# Cell division cycle protein 48 homolog (LOC100776762) in Glycine max

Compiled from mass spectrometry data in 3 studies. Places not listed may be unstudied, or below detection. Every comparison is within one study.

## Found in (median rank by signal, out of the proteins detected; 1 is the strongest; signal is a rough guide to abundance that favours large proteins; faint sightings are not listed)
alternative protein food — #1100 of 4300 (1 study)
seed — #1100 of 3500 (1 study)

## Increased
roots including hypocotyl of 4-day-old soybean seedlings, cultivar Enrei | flooding (2 days) vs non-flooded, in wild type | 1.7x (n=3)